Putative nitrilase (C4B63_24g263) in Trypanosoma cruzi

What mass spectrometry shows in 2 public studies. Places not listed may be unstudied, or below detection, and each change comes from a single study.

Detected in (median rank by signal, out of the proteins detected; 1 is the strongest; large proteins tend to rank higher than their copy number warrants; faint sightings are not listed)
• cultured cells  rank 220 of 3200 (1 study)
• cultured cells (Trypanosoma cruzi with Rattus norvegicus)  rank 630 of 3100 (1 study)

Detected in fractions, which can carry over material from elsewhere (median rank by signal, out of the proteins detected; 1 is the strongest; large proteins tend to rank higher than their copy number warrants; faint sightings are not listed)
• cultured cells, soluble fraction  rank 460 of 2000 (1 study)

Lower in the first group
• Trypanosoma cruzi Sylvio X10 metacyclic trypomastigotes purified from culture vs Trypanosoma cruzi Sylvio X10 epimastigotes from axenic culture; metacyclic trypomastigotes vs epimastigotes: 1.3× (n=4)
• Trypanosoma cruzi Sylvio X10 amastigotes purified from infected H9-C2 cardiomyocyte cultures vs Trypanosoma cruzi Sylvio X10 epimastigotes from axenic culture; amastigotes vs epimastigotes: 2.4× (n=4)
• Trypanosoma cruzi Sylvio X10 cell culture-derived trypomastigotes from infected H9-C2 cardiomyocyte cultures vs Trypanosoma cruzi Sylvio X10 epimastigotes from axenic culture; cell-derived trypomastigotes vs epimastigotes: 2.4× (n=4)